# Homo sapiens LMBR1 (Limb region 1 protein homolog)

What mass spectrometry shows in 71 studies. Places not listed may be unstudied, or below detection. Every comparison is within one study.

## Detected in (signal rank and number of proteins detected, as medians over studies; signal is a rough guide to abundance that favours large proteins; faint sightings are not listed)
• KM12 cells: #1900 of 6700 (1 study)
• PEO1 cells: #2200 of 6300 (1 study)
• OV231 cells: #2600 of 7200 (1 study)
• MDA-MB-231 cells: #2900 of 7300 (3 studies, 2900 to 4300)
• Merkel cell carcinoma xenograft tumor (Homo sapiens with Mus musculus): #3800 of 11000 (1 study)
• N/TERT-1 keratinocytes: #3200 of 6900 (1 study)
• glioma stem cells: #3700 of 8500 (2 studies)
• jejunal enteroids: #3400 of 6700 (1 study)
• MIA PaCa-2 cells: #3700 of 7700 (2 studies, 2800 to 4700)
• T-REx-293 cells: #4100 of 8900 (1 study)
• prostate cancer cells: #4000 of 8400 (2 studies, 2800 to 5200)
• cultured cancer cells: #4100 of 8300 (1 study)
• SW620 cells: #3700 of 6500 (1 study)
• PSN1 cells: #4300 of 8900 (1 study)
• OVCAR-3 cells: #4400 of 8700 (2 studies, 2600 to 6300)
• BE(2)-C cells: #4100 of 7400 (1 study)
• H441 cells: #4200 of 7700 (2 studies, 2900 to 5500)
• HT-1080 cells: #4600 of 8200 (1 study)
• HEK293 cells: #4400 of 7500 (5 studies, 1900 to 5000)
• 22Rv1 cells: #4400 of 7300 (1 study)
• HepG2 cells: #4900 of 8900 (2 studies, 4500 to 5200)
• MEL202 R625G-DEG cells: #4700 of 7900 (1 study)
• K562 cells: #4700 of 7700 (3 studies, 4600 to 4800)
• iPSC-derived dopaminergic neurons: #5000 of 8800 (1 study)
• induced pluripotent stem cells: #4800 of 7900 (1 study)
• HEK293T cells: #5000 of 8400 (4 studies, 3400 to 6300)
• AML cells: #4500 of 6600 (1 study)
• H460 cells: #4500 of 6500 (1 study)
• A549 cells: #5300 of 8800 (2 studies, 4000 to 6500)
• endothelial colony forming cells: #5200 of 8300 (1 study)
• cholangiocytes: #5000 of 7500 (1 study)
• HT-29 cells: #5600 of 9400 (2 studies, 5000 to 6300)
• OV81.2 cells: #4900 of 7200 (1 study)
• IMR-90 cells: #5500 of 8500 (1 study)
• SH-SY5Y cells: #5600 of 8400 (3 studies, 3200 to 6500)
• HCT116 cells: #7200 of 11000 (1 study)
• SK-MEL-28 cells: #7300 of 11000 (1 study)

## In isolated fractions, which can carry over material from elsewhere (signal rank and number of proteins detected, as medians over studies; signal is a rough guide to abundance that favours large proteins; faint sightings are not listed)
• P493-6 cells, membranes: #520 of 2700 (1 study)
• HEK293T cells, REEP5-positive ER membrane vesicles: #840 of 3700 (1 study)

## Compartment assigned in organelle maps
• endoplasmic reticulum: Flp-In 293 cells, HEK293 cells, CFBE41o- cells, A549 cells

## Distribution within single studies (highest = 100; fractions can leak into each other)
• BT-549 cells 100, MCF7 cells 87, HCC1569 cells 69, HCC1954 cells 67, down to LCC2 cells 40
• MCF7 cells 100, BT-20 cells 99, HCC1143 cells 99, HCC1419 cells 69, down to SUM149PT cells 57
• PEER cells 100, P12-ICHIKAWA cells 99, MOLT-3 cells 90, CCRF-SB cells 87, down to COG-LL-394h cells 32
• fractions of HEK293T cells: REEP5-positive ER membrane vesicles 100, microsomes 7, whole 3
• fractions of HEK293T cells: SEC61b-positive ER membrane vesicles 100, microsomes 13, whole 4
• fractions of MDA-MB-231 cells: motile vesicles 100, blebbisomes 68, large extracellular vesicles 53, small extracellular vesicles 4

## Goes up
• human 22Rv1 prostate cancer cells vs human RWPE-1 benign prostate epithelial cells | 22Rv1 prostate cancer cells vs benign RWPE-1 cells, both in MEM | quantified only in 22Rv1 (n=3)
• brain microvessels isolated from post-mortem human cortex | development group (neonates and infants) vs children and adults | 2.6-fold (n=10)
• human HT29 colorectal cancer cells | PHD2 and GSTP1 double knockout vs control | 1.9-fold (n=3)
• human Ff-I01 iPSCs differentiated into hepatocyte-like cells in 2D culture | day 4 of differentiation vs day 0 iPSCs | 4.4-fold (n=2)
• human Ff-I01 iPSCs differentiated into hepatocyte-like cells in 2D culture | day 7 of differentiation vs day 0 iPSCs | 4.4-fold (n=3)
• human Ff-I01 iPSCs differentiated into hepatocyte-like cells in 2D culture | day 9 of differentiation vs day 0 iPSCs | 4.5-fold (n=3)
• human Ff-I01 iPSCs differentiated into hepatocyte-like cells in 2D culture | day 11 of differentiation vs day 0 iPSCs | 5.2-fold (n=3); this study has 3 more such comparisons
• human PC3 prostate cancer cells vs human RWPE-1 benign prostate epithelial cells | PC3 prostate cancer cells vs benign RWPE-1 cells, both in MEM | quantified only in PC3 (n=3)
• human naive pluripotent stem cells differentiated in 2D culture toward trophectoderm | 2% DMSO vs N2B27 medium without DMSO | 1.6-fold

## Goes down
• human A549 cells | influenza A virus infection (18 h) vs mock | 2.4-fold (n=3)
• human HCT-116 colon cancer cells | CB039 (24 h) vs DMSO | 1.5-fold (n=4)
• human hiPSC-derived Ngn2-induced neurons vs human hiPSCs | Ngn2-induced neurons (18 days) vs hiPSCs | 2.3-fold (n=2)
• H9 human embryonic stem cells differentiating into induced neurons by NGN2 induction | day 4 vs day 0 of neuronal differentiation | 1.3-fold (n=2)
• H9 human embryonic stem cells differentiating into induced neurons by NGN2 induction | day 8 vs day 0 of neuronal differentiation | 1.4-fold (n=2)
• H9 human embryonic stem cells differentiating into induced neurons by NGN2 induction | day 10 vs day 0 of neuronal differentiation | 1.3-fold (n=2)
• human PaTu-8902 pancreatic cancer cells | 5 uM brequinar (7 days) vs DMSO | 1.5-fold (n=3)
• human SH-SY5Y neuroblastoma cells | FT671 vs DMSO, undifferentiated | 1.7-fold (n=3)

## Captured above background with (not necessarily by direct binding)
• Strep-Tactin pull-downs from human HEK293 Jump-In cells expressing Strep-HA tagged bait | SLC6A8 wild-type pull-down vs GFP alone | quantified only in SLC6A8 WT (n=2)
• anti-GFP pull-downs from human HEK293T cells transiently expressing split-Venus fragments | FAM134C homodimer pull-down vs Venus fragments alone | quantified only in FAM134C homodimer (n=3)
• anti-GFP BiCAP pull-downs from human HEK293T cells co-expressing V1 and V2 constructs | FAM134B BiCAP pull-down vs control vector pull-down, both with Torin 1 | quantified only in FAM134B Torin (n=3)
• streptavidin pull-downs from human cells with doxycycline-induced NRAS Q61R expression after 14 days of senescence induction | 673A-Ald probe pull-down vs DMSO no-probe control | quantified only in 673A-Ald probe (n=4)
• streptavidin pull-downs from human cells with doxycycline-induced NRAS Q61R expression after 14 days of senescence induction | 673A-MA probe pull-down vs DMSO no-probe control | quantified only in 673A-MA probe (n=4)
• BioID proximity-labelled proteins from human T-REx HEK293 cells | NS4A BioID vs negative control | quantified only in NS4A (n=4)
• anti-GFP pull-downs from human U2OS cells | GFP-FAM134B pull-down vs GFP alone | quantified only in FAM134B DMSO (n=3)

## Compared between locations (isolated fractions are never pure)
• Homo sapiens CD4+ T cells | membrane/organelle fraction vs cytosol, resting cells | 22-fold higher (n=3)
• cortical brain tissue of healthy adult humans | isolated cerebral vessels vs bulk cortical tissue | quantified only in Isolated vessels (n=4)
• extracellular vesicles from human MDA-MB-231 breast cancer cells | MoVes vs small EVs | 26-fold higher (n=3)